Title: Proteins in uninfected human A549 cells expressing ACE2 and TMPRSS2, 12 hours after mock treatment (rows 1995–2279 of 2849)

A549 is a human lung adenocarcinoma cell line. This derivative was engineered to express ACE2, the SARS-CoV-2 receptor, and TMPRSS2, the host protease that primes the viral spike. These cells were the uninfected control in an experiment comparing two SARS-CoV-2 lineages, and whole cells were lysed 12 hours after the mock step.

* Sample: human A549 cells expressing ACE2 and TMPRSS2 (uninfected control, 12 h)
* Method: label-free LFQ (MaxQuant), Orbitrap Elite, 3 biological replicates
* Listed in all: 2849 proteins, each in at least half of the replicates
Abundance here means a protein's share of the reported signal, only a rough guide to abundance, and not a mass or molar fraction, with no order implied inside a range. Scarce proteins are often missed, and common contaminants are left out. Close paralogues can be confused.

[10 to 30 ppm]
* AAGAB (Alpha- and gamma-adaptin-binding protein p34)
* ACTR1B (Beta-centractin)
* AHCYL1/AHCYL2 (S-adenosylhomocysteine hydrolase-like protein 1)
* AIP (AH receptor-interacting protein)
* AK4 (Adenylate kinase 4, mitochondrial)
* AKAP13 (A-kinase anchor protein 13)
* AKR7A2 (Aflatoxin B1 aldehyde reductase member 2)
* AKT1 (RAC-alpha serine/threonine-protein kinase)
* ALG5 (Dolichyl-phosphate beta-glucosyltransferase)
* ARFGAP1 (ADP-ribosylation factor GTPase-activating protein 1)
* ARFGAP2 (ADP-ribosylation factor GTPase-activating protein 2)
* ARHGAP18 (Rho GTPase-activating protein 18)
* ARHGAP35 (Rho GTPase-activating protein 35)
* ARMC10 (Armadillo repeat-containing protein 10)
* ASAH1 (Acid ceramidase)
* ATP6AP1 (V-type proton ATPase subunit S1)
* ATP6V0D1 (V-type proton ATPase subunit d 1)
* ATP6V1C1 (V-type proton ATPase subunit C 1)
* ATP6V1G1/ATP6V1G2 (V-type proton ATPase subunit G 1)
* ATXN10 (Ataxin-10)
* AVEN (Cell death regulator Aven)
* BAG5 (BAG family molecular chaperone regulator 5)
* BCAR1 (Breast cancer anti-estrogen resistance protein 1)
* BUD31 (Protein BUD31 homolog)
* CAB39 (Calcium-binding protein 39)
* CCNK (Cyclin-K)
* CD59 (CD59 glycoprotein)
* CD81 (CD81 antigen)
* CDC27 (Cell division cycle protein 27 homolog)
* CDH2 (Cadherin-2)
* CDK11A/CDK11B (Cyclin-dependent kinase 11A)
* CDK7 (Cyclin-dependent kinase 7)
* CENPV (Centromere protein V)
* CLMN (Calmin)
* CLN6 (Ceroid-lipofuscinosis neuronal protein 6)
* CNBP (CCHC-type zinc finger nucleic acid binding protein)
* COX15 (Heme A synthase COX15)
* COX6C (Cytochrome c oxidase subunit 6C)
* CPD (Carboxypeptidase D)
* CPLX2 (Complexin-2)
* CRAT (Carnitine O-acetyltransferase)
* CRIP2 (Cysteine-rich protein 2)
* CST3 (Cystatin-C)
* CSTF1 (Cleavage stimulation factor subunit 1)
* CTBP1 (C-terminal-binding protein 1)
* CUL2 (Cullin-2)
* CUTC (Copper homeostasis protein cutC homolog)
* DCAF7 (DDB1- and CUL4-associated factor 7)
* DCTPP1 (dCTP pyrophosphatase 1)
* DEGS1 (Sphingolipid delta(4)-desaturase DES1)
* DENND4C (DENN domain-containing protein 4C)
* DENR (Density-regulated protein)
* DERA (Deoxyribose-phosphate aldolase)
* DHPS (Deoxyhypusine synthase)
* DIAPH2 (Protein diaphanous homolog 2)
* DMAC1 (Distal membrane-arm assembly complex protein 1)
* DOCK5 (Dedicator of cytokinesis protein 5)
* DPYSL3 (Dihydropyrimidinase-related protein 3)
* DRG2 (Developmentally-regulated GTP-binding protein 2)
* DST (Dystonin)
* DUSP23 (Dual specificity protein phosphatase 23)
* E9PSI1 (Transmembrane 9 superfamily member)
* EARS2 (Nondiscriminating glutamyl-tRNA synthetase EARS2, mitochondrial)
* EIF2B3 (Translation initiation factor eIF2B subunit gamma)
* EMC2 (ER membrane protein complex subunit 2)
* ENO3 (Beta-enolase)
* EPDR1 (Mammalian ependymin-related protein 1)
* ETHE1 (Persulfide dioxygenase ETHE1, mitochondrial)
* F11R (Junctional adhesion molecule A)
* FAM114A1 (Protein NOXP20)
* FBXO22 (F-box only protein 22)
* FIP1L1 (Pre-mRNA 3'-end-processing factor FIP1)
* FKBP15 (FK506-binding protein 15)
* FKBP8 (Peptidyl-prolyl cis-trans isomerase FKBP8)
* GATAD2B (Transcriptional repressor p66-beta)
* GCSH (Glycine cleavage system H protein, mitochondrial)
* GIGYF2 (GRB10-interacting GYF protein 2)
* GINS3 (DNA replication complex GINS protein PSF3)
* GLA (Alpha-galactosidase A)
* GMPPA (Mannose-1-phosphate guanylyltransferase regulatory subunit alpha)
* GNAI2 (Guanine nucleotide-binding protein G(i) subunit alpha-2)
* GNB1 (Guanine nucleotide-binding protein G(I)/G(S)/G(T) subunit beta-1)
* GOLGA2 (Golgin subfamily A member 2)
* GOLPH3 (Golgi phosphoprotein 3)
* GORASP2 (Golgi reassembly-stacking protein 2)
* GOSR1 (Golgi SNAP receptor complex member 1)
* GPAT3 (Glycerol-3-phosphate acyltransferase 3)
* GPKOW (G-patch domain and KOW motifs-containing protein)
* GTF2F2 (General transcription factor IIF subunit 2)
* GTF3C5 (General transcription factor 3C polypeptide 5)
* GYS1 (Glycogen [starch] synthase, muscle)
* H2AC6/H2AC25/H2AC4 (Histone H2A type 1-C)
* HCCS (Holocytochrome c-type synthase)
* HDGFL2 (Hepatoma-derived growth factor-related protein 2)
* HEBP2 (Heme-binding protein 2)
* HGS (Hepatocyte growth factor-regulated tyrosine kinase substrate)
* HIKESHI (Protein Hikeshi)
* HMGA2 (High mobility group protein HMGI-C)
* HMGN1 (Non-histone chromosomal protein HMG-14)
* IKBKG (NF-kappa-B essential modulator)
* INTS3 (Integrator complex subunit 3)
* IPO11 (Importin-11)
* IRGQ (Immunity-related GTPase family Q protein)
* KDELR2 (ER lumen protein-retaining receptor 2)
* KDM1A (Lysine-specific histone demethylase 1A)
* KGD4 (Alpha-ketoglutarate dehydrogenase component 4)
* KIF4A (Chromosome-associated kinesin KIF4A)
* KIFBP (KIF-binding protein)
* LAMB1 (Laminin subunit beta-1)
* LAMC1 (Laminin subunit gamma-1)
* LANCL1 (Glutathione S-transferase LANCL1)
* LDLR (Low-density lipoprotein receptor)
* LEMD2 (LEM domain-containing protein 2)
* LGALS3BP (Galectin-3-binding protein)
* LIG3 (DNA ligase 3)
* LIPA (Lysosomal acid lipase/cholesteryl ester hydrolase)
* LMCD1 (LIM and cysteine-rich domains protein 1)
* LRBA (Lipopolysaccharide-responsive and beige-like anchor protein)
* LYPLA2 (Acyl-protein thioesterase 2)
* MAN1B1 (Endoplasmic reticulum mannosyl-oligosaccharide 1,2-alpha-mannosidase)
* MAP2K3 (Dual specificity mitogen-activated protein kinase kinase 3)
* MGLL (Monoglyceride lipase)
* MLKL (Mixed lineage kinase domain-like protein)
* MLPH (Melanophilin)
* MON2 (Protein MON2 homolog)
* MORF4L1/MORF4L2 (Mortality factor 4-like protein 1)
* MPG (DNA-3-methyladenine glycosylase)
* MPI (Mannose-6-phosphate isomerase)
* MPZL1 (Myelin protein zero-like protein 1)
* MRI1 (Methylthioribose-1-phosphate isomerase)
* MRPL10 (Large ribosomal subunit protein uL10m)
* MRPL11 (Large ribosomal subunit protein uL11m)
* MRPL16 (Large ribosomal subunit protein uL16m)
* MRPL22 (Large ribosomal subunit protein uL22m)
* MRPL23 (Large ribosomal subunit protein uL23m)
* MRPL27 (Large ribosomal subunit protein bL27m)
* MRPL45 (Large ribosomal subunit protein mL45)
* MRPL47 (Large ribosomal subunit protein uL29m)
* MRPL50 (Large ribosomal subunit protein mL50)
* MRPL53 (Large ribosomal subunit protein mL53)
* MRPL9 (Large ribosomal subunit protein bL9m)
* MRPS18B (Small ribosomal subunit protein mS40)
* MRPS27 (Small ribosomal subunit protein mS27)
* MRPS31 (Small ribosomal subunit protein mS31)
* MRPS7 (Small ribosomal subunit protein uS7m)
* MSI2 (RNA-binding protein Musashi homolog 2)
* MSMO1 (Methylsterol monooxygenase 1)
* MT-CO1 (Cytochrome c oxidase subunit 1)
* MT-ND1 (NADH-ubiquinone oxidoreductase chain 1)
* MT-ND5 (NADH-ubiquinone oxidoreductase chain 5)
* MTPAP (Poly(A) RNA polymerase, mitochondrial)
* MTX1 (Metaxin-1)
* MVD (Diphosphomevalonate decarboxylase)
* NCAPH (Condensin complex subunit 2)
* NCOA5 (Nuclear receptor coactivator 5)
* NDC1 (Nucleoporin NDC1)
* NDUFA12 (NADH dehydrogenase [ubiquinone] 1 alpha subcomplex subunit 12)
* NDUFAF4 (NADH dehydrogenase [ubiquinone] 1 alpha subcomplex assembly factor 4)
* NDUFS8 (NADH dehydrogenase [ubiquinone] iron-sulfur protein 8, mitochondrial)
* NEDD4 (E3 ubiquitin-protein ligase NEDD4)
* NEMF (Ribosome quality control complex subunit NEMF)
* NHLRC2 (NHL repeat-containing protein 2)
* NHP2 (H/ACA ribonucleoprotein complex subunit 2)
* NIT1 (Deaminated glutathione amidase)
* NOC3L (Nucleolar complex protein 3 homolog)
* NOL10 (Nucleolar protein 10)
* NOP9 (Nucleolar protein 9)
* NOSIP (Nitric oxide synthase-interacting protein)
* NR3C1 (Glucocorticoid receptor)
* NSUN5 (28S rRNA (cytosine-C(5))-methyltransferase)
* NUDT1 (Oxidized purine nucleoside triphosphate hydrolase)
* NUP107 (Nuclear pore complex protein Nup107)
* NUP188 (Nucleoporin NUP188)
* NUP210 (Nuclear pore membrane glycoprotein 210)
* NXF1 (Nuclear RNA export factor 1)
* OGA (Protein O-GlcNAcase)
* PAF1 (RNA polymerase II-associated factor 1 homolog)
* PALS2 (Protein PALS2)
* PARN (Poly(A)-specific ribonuclease PARN)
* PATL1 (Protein PAT1 homolog 1)
* PCM1 (Pericentriolar material 1 protein)
* PDCL3 (Phosducin-like protein 3)
* PDS5B (Sister chromatid cohesion protein PDS5 homolog B)
* PELO (Protein pelota homolog)
* PGM2 (Phosphopentomutase)
* PI4K2A (Phosphatidylinositol 4-kinase type 2-alpha)
* PITHD1 (PITH domain-containing protein 1)
* PLA2G4A (Cytosolic phospholipase A2)
* PLCB3 (1-phosphatidylinositol 4,5-bisphosphate phosphodiesterase beta-3)
* PLD3 (5'-3' exonuclease PLD3)
* POLD1 (DNA polymerase delta catalytic subunit)
* POLD2 (DNA polymerase delta subunit 2)
* POLDIP3 (Polymerase delta-interacting protein 3)
* POLR2E (DNA-directed RNA polymerases I, II, and III subunit RPABC1)
* PPCS (Phosphopantothenate--cysteine ligase)
* PPL (Periplakin)
* PPP1R8 (Nuclear inhibitor of protein phosphatase 1)
* PPP4R1 (Serine/threonine-protein phosphatase 4 regulatory subunit 1)
* PPP6R1 (Serine/threonine-protein phosphatase 6 regulatory subunit 1)
* PRC1 (Protein regulator of cytokinesis 1)
* PRKAB1 (5'-AMP-activated protein kinase subunit beta-1)
* PRPS1 (Ribose-phosphate pyrophosphokinase 1)
* PRPSAP1 (Phosphoribosyl pyrophosphate synthase-associated protein 1)
* PRRC1 (Protein PRRC1)
* PSAP (Prosaposin)
* PSMD10 (26S proteasome non-ATPase regulatory subunit 10)
* PSMG1 (Proteasome assembly chaperone 1)
* PTP4A1/PTP4A2 (Protein tyrosine phosphatase type IVA 1)
* PTPN23 (Tyrosine-protein phosphatase non-receptor type 23)
* QRICH1 (Transcriptional regulator QRICH1)
* QSOX2 (Sulfhydryl oxidase 2)
* QTRT1 (Queuine tRNA-ribosyltransferase catalytic subunit 1)
* RAB5A (Ras-related protein Rab-5A)
* RABL6 (Rab-like protein 6)
* RAI14 (Ankycorbin)
* RALA (Ras-related protein Ral-A)
* RANBP3 (Ran-binding protein 3)
* RBM15 (RNA-binding protein 15)
* RBM22 (Pre-mRNA-splicing factor RBM22)
* RBM47 (RNA-binding protein 47)
* RFC2 (Replication factor C subunit 2)
* RFC3 (Replication factor C subunit 3)
* RHOT2 (Mitochondrial Rho GTPase 2)
* RNF20 (E3 ubiquitin-protein ligase BRE1A)
* RPAP3 (RNA polymerase II-associated protein 3)
* RPL7L1 (Ribosomal protein uL30-like)
* RRP1 (Ribosomal RNA processing protein 1 homolog A)
* RRP8 (Ribosomal RNA-processing protein 8)
* RTCA (RNA 3'-terminal phosphate cyclase)
* SCRN2 (Secernin-2)
* SEC24B (Protein transport protein Sec24B)
* SETD3 (Actin-histidine N-methyltransferase)
* SH3BGRL (Adapter SH3BGRL)
* SH3GL1 (Endophilin-A2)
* SHC1 (SHC-transforming protein 1)
* SKIC2 (Superkiller complex protein 2)
* SKIC3 (Superkiller complex protein 3)
* SLC27A2 (Long-chain fatty acid transport protein 2)
* SLC4A1AP (Kanadaptin)
* SLC4A2 (Anion exchange protein 2)
* SMAP (Small acidic protein)
* SMARCA2/SMARCA4 (SWI/SNF-related matrix-associated actin-dependent regulator of chromatin subfamily A member 2)
* SMARCE1 (SWI/SNF-related matrix-associated actin-dependent regulator of chromatin subfamily E member 1)
* SNX17 (Sorting nexin-17)
* SNX27 (Sorting nexin-27)
* SNX6 (Sorting nexin-6)
* SPCS2 (Signal peptidase complex subunit 2)
* SRA1 (Steroid receptor RNA activator 1)
* STXBP1 (Syntaxin-binding protein 1)
* SUPT6H (Transcription elongation factor SPT6)
* SVIL (Supervillin)
* SYNJ2BP (Synaptojanin-2-binding protein)
* TACC1 (Transforming acidic coiled-coil-containing protein 1)
* TBC1D15 (TBC1 domain family member 15)
* TELO2 (Telomere length regulation protein TEL2 homolog)
* TEX10 (Testis-expressed protein 10)
* TFAM (Transcription factor A, mitochondrial)
* THOC6 (THO complex subunit 6)
* TIMM13 (Mitochondrial import inner membrane translocase subunit Tim13)
* TIMM17A (Mitochondrial import inner membrane translocase subunit Tim17-A)
* TIMMDC1 (Complex I assembly factor TIMMDC1, mitochondrial)
* TMED2 (Transmembrane emp24 domain-containing protein 2)
* TMEM165 (Putative divalent cation/proton antiporter TMEM165)
* TOR4A (Torsin-4A)
* TPP2 (Tripeptidyl-peptidase 2)
* TRIP6 (Thyroid receptor-interacting protein 6)
* TRIR (Telomerase RNA component interacting RNase)
* UACA (Uveal autoantigen with coiled-coil domains and ankyrin repeats)
* UBA3 (NEDD8-activating enzyme E1 catalytic subunit)
* UBE2H (Ubiquitin-conjugating enzyme E2 H)
* UBR5 (E3 ubiquitin-protein ligase UBR5)
* UFC1 (Ubiquitin-fold modifier-conjugating enzyme 1)
* UFL1 (E3 UFM1-protein ligase 1)
* UTP18 (U3 small nucleolar RNA-associated protein 18 homolog)
* VPS13C (Intermembrane lipid transfer protein VPS13C)
* WASH3P/WASH2P/WASH6P/… (Putative WAS protein family homolog 3)
* WASHC4 (WASH complex subunit 4)
* WDR55 (WD repeat-containing protein 55)
* WDR74 (WD repeat-containing protein 74)
* WDR75 (WD repeat-containing protein 75)
* ZNF185 (Zinc finger protein 185)
* ZNF326 (DBIRD complex subunit ZNF326)
* ZNF638 (Zinc finger protein 638)
* ZPR1 (Zinc finger protein ZPR1)
* ZW10 (Centromere/kinetochore protein zw10 homolog)